PhoH-like protein (phoH) in Bacillus subtilis [P46343]

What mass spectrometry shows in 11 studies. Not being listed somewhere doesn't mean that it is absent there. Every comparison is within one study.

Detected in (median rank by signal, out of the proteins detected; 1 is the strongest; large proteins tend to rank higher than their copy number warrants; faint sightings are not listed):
* spores  rank 250 of 1500 (2 studies, 140 to 360)
* pellicle biofilm  rank 540 of 2500 (1 study)
* cultured cells  rank 650 of 1700 (7 studies, 360 to 820)
* spores and germinating cells  rank 620 of 1500 (1 study)

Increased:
* 3% ethanol (60 min) vs untreated — Bacillus subtilis PY79 wild-type cells — 2-fold (n=3)
* 3% ethanol (60 min) vs untreated, in rsbRA/rsbS stop-codon strain — Bacillus subtilis PY79 cells with stop codons in rsbRA and rsbS and deletion of other stressosome components — 1.6-fold (n=3)
* transition phase vs late exponential phase, (p)ppGpp0 mutant — Bacillus subtilis 168 cells grown in LB — 1.6-fold (n=4)
* transition phase vs late exponential phase, (p)ppGpp0 ymcA double mutant — Bacillus subtilis 168 cells grown in LB — 1.8-fold (n=4)

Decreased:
* ymcA deletion vs wild type, late exponential phase — Bacillus subtilis 168 cells grown in LB — 1.8-fold (n=4)
* ymcA deletion vs (p)ppGpp0 parent, late exponential phase — Bacillus subtilis 168 cells grown in LB — 1.9-fold (n=4)
* 20 h vs 8 h of biofilm growth — pellicle biofilm of Bacillus subtilis NCIB 3610 — 2.3-fold (n=3)
* 32 h vs 8 h of biofilm growth — pellicle biofilm of Bacillus subtilis NCIB 3610 — 2.8-fold (n=3)